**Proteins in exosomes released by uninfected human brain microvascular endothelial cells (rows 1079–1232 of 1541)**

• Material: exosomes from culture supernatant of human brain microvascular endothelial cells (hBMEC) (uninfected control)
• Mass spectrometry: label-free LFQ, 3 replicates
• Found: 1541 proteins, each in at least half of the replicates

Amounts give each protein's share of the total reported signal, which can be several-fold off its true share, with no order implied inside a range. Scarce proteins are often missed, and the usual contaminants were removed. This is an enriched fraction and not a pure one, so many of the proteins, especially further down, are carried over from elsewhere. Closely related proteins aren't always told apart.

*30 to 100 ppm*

| gene | protein id | annotated in |
| --- | --- | --- |
| AKR7A2 | O43488 | mitochondrion and Golgi |
| ARL3 | P36405 | Golgi and cytoplasm |
| ATL3 | Q6DD88 | endoplasmic reticulum |
| CANX | P27824 | endoplasmic reticulum and mitochondrion |
| CBR1 | P16152 | cytoplasm |
| CNOT1 | A5YKK6 | cytoplasm and p-body |
| COLGALT1 | Q8NBJ5 | endoplasmic reticulum |
| DAGLB | Q8NCG7 | cell membrane |
| DCTN4 | Q9UJW0 | cytoplasm and cytoskeleton |
| DDX6 | P26196 | cytoplasm and p-body |
| DYNC1LI2 | O43237 | cytoplasm and cytoskeleton |
| EIF3D | O15371 | cytoplasm |
| EXOC2 | Q96KP1 | midbody and midbody ring |
| EXOSC4 | Q9NPD3 | cytoplasm and nucleus |
| GEMIN5 | Q8TEQ6 | nucleus and nucleoplasm |
| GIPC1 | O14908 | cytoplasm and membrane |
| GOLIM4 | O00461 | Golgi and endosome membrane |
| GYS1 | P13807 |  |
| HDAC1 | Q13547 | nucleus |
| KIAA1549L | Q6ZVL6 | membrane |
| KPNA1 | P52294 | cytoplasm and nucleus |
| KTN1 | Q86UP2 | endoplasmic reticulum |
| LRRC1 | Q9BTT6 | cytoplasm and membrane |
| LRRC57 | Q8N9N7 | membrane |
| LSS | P48449 | endoplasmic reticulum |
| MAP2K2 | P36507 | cytoplasm and membrane |
| MSH2 | P43246 | nucleus and chromosome |
| MSH6 | P52701 | nucleus and chromosome |
| NCAPG | Q9BPX3 | nucleus and cytoplasm |
| NDRG3 | Q9UGV2 |  |
| NOLC1 | Q14978 | nucleus and nucleolus |
| PKN2 | Q16513 | cytoplasm and nucleus |
| PREP | P48147 | cytoplasm |
| PTPN23 | Q9H3S7 | nucleus and cytoplasm |
| PTPRJ | Q12913 | cell membrane and cell projection |
| RPA3 | P35244 | nucleus |
| SHISA2 | Q6UWI4 | endoplasmic reticulum |
| SLC35B2 | Q8TB61 | Golgi |
| SLC7A6 | Q92536 | cell membrane |
| SMARCC1 | Q92922 | nucleus and cytoplasm |
| SNX2 | O60749 | early endosome membrane and cell projection |
| SNX5 | Q9Y5X3 | endosome and early endosome |
| SRPK1 | Q96SB4 | cytoplasm and nucleus |
| SRSF7 | Q16629 | nucleus and cytoplasm |
| SSB | P05455 | nucleus |
| STX7 | O15400 | early endosome membrane |
| TM9SF4 | Q92544 | membrane and Golgi |
| TPT1 | P13693 | cytoplasm |
| TRIO | O75962 | cytoplasm and cell projection |
| TSPAN15 | O95858 | cell membrane and late endosome membrane |
| TXNL1 | O43396 | cytoplasm and nucleus |
| VPS25 | Q9BRG1 | cytoplasm and endosome membrane |
| WASF2 | Q9Y6W5 | cytoplasm and cytoskeleton |
| XPO5 | Q9HAV4 | nucleus and cytoplasm |
| XPOT | O43592 | nucleus and cytoplasm |

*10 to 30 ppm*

| gene | accession | annotated in |
| --- | --- | --- |
| ABR | Q12979 | cell projection and dendritic spine |
| AKR1B1 | P15121 | cytoplasm |
| ALDH1A3 | P47895 | cytoplasm |
| ANXA3 | P12429 |  |
| AP3M1 | Q9Y2T2 | Golgi and cytoplasmic vesicle membrane |
| ARHGDIB | P52566 | cytoplasm and cytosol |
| ARL6IP5 | O75915 | endoplasmic reticulum and cell membrane |
| AURKA | O14965 | cytoplasm and cytoskeleton |
| BAG5 | Q9UL15 |  |
| CARS1 | P49589 | cytoplasm |
| CD2AP | Q9Y5K6 | cytoplasm and cytoskeleton |
| CDK5 | Q00535 | cytoplasm and nucleus |
| CHMP3 | Q9Y3E7 | cytoplasm and cytosol |
| CHMP4A | Q9BY43 | cytoplasmic vesicle membrane and late endosome membrane |
| CHMP6 | Q96FZ7 | endomembrane system and endosome membrane |
| COPG2 | Q9UBF2 | cytoplasm and cytosol |
| COPS2 | P61201 | cytoplasm and nucleus |
| CPD | O75976 | cell membrane |
| CTCF | P49711 | nucleus and nucleoplasm |
| CTTN | Q14247 | cytoplasm and cytoskeleton |
| DBI | P07108 | endoplasmic reticulum and Golgi |
| DCTN3 | O75935 | cytoplasm and cytoskeleton |
| DNAJC5 | Q9H3Z4 | cytoplasm and cytosol |
| DRG1 | Q9Y295 | nucleus and cytoplasm |
| EDC4 | Q6P2E9 | cytoplasm and p-body |
| EFR3A | Q14156 | cell membrane and cytoplasm |
| EIF4G1 | Q04637 | cytoplasm and nucleus |
| EIF5 | P55010 | cytoplasm |
| ELOB | Q15370 | nucleus |
| ELOC | Q15369 | nucleus |
| EPHB2/EPHB1/EPHA7 | P29323 | cell membrane and cell projection |
| ESD | P10768 | cytoplasm and cytoplasmic vesicle |
| EXOC8 | Q8IYI6 | cytoplasm and perinuclear region |
| EXTL2 | Q9UBQ6 | endoplasmic reticulum and secreted |
| FARP1 | Q9Y4F1 | cell membrane and synapse |
| FAT1 | Q14517 | cell membrane and nucleus |
| FERMT1 | Q9BQL6 | cytoplasm and cytoskeleton |
| FERMT2 | Q96AC1 | cytoplasm and cell cortex |
| GALNT2 | Q10471 | Golgi and secreted |
| GCLM | P48507 |  |
| GLO1 | Q04760 |  |
| GNG11 | P61952 | cell membrane |
| GPX4 | P36969 | mitochondrion and cytoplasm |
| GRB2 | P62993 | nucleus and cytoplasm |
| GSPT1/GSPT2 | P15170 |  |
| GSS | P48637 |  |
| HCFC1 | P51610 | cytoplasm and nucleus |
| HNRNPA3 | P51991 | nucleus |
| IGF1R | P08069 | cell membrane |
| IPO9 | Q96P70 | cytoplasm and nucleus |
| KNTC1 | P50748 | cytoplasm and nucleus |
| LANCL1 | O43813 | cytoplasm and cell membrane |
| LIMS1/LIMS2 | P48059 | cell junction and focal adhesion |
| LUC7L2 | Q9Y383 | nucleus and nucleoplasm |
| LYN | P07948 | cell membrane and nucleus |
| LYPLA2 | O95372 | cytoplasm |
| MDH2 | P40926 | mitochondrion |
| MEGF6 | O75095 | secreted |
| MELTF | P08582 | cell membrane |
| MTPN | P58546 | cytoplasm and nucleus |
| NAGK | Q9UJ70 |  |
| NAPA | P54920 | cell membrane |
| NPC1 | O15118 | late endosome membrane and lysosome |
| PAF1 | Q8N7H5 | nucleus |
| PAIP1 | Q9H074 | cytoplasm |
| PDCD10 | Q9BUL8 | cytoplasm and Golgi |
| PFDN6 | O15212 |  |
| PHF5A | Q7RTV0 | nucleus |
| PLAUR | Q03405 | cell membrane and cell projection |
| PPME1 | Q9Y570 |  |
| PPP1CB | P62140 | cytoplasm and nucleus |
| PRCP | P42785 | lysosome |
| PSAP | P07602 | lysosome and secreted |
| PSMG2 | Q969U7 | nucleus |
| PURA | Q00577 | nucleus |
| RAD23B | P54727 | nucleus and cytoplasm |
| SAP18 | O00422 | nucleus and cytoplasm |
| SCARB1 | Q8WTV0 | cell membrane and membrane |
| SEC16A | O15027 | endoplasmic reticulum and Golgi |
| SEC22B | O75396 | endoplasmic reticulum and Golgi |
| SLC25A3 | Q00325 | mitochondrion |
| SMC1A | Q14683 | nucleus and chromosome |
| SMC3 | Q9UQE7 | nucleus and chromosome |
| SNX1 | Q13596 | endosome membrane and Golgi |
| SORL1 | Q92673 | Golgi and endosome membrane |
| SQOR | Q9Y6N5 | mitochondrion |
| SRSF2 | Q01130 | nucleus and nucleoplasm |
| STK26 | Q9P289 | cytoplasm and Golgi |
| TAF15 | Q92804 | nucleus and cytoplasm |
| THOC2 | Q8NI27 | nucleus and cytoplasm |
| TMED10 | P49755 | endoplasmic reticulum and Golgi |
| TMEM47 | Q9BQJ4 | membrane and cell junction |
| TNFAIP2 | Q03169 |  |
| TOP2B | Q02880 | nucleus and nucleolus |
| TXNDC17 | Q9BRA2 | cytoplasm |
| UBE3C | Q15386 |  |
| UXS1 | Q8NBZ7 | Golgi |
| VAPA | Q9P0L0 | endoplasmic reticulum and cell membrane |
| VPS29 | Q9UBQ0 | cytoplasm and membrane |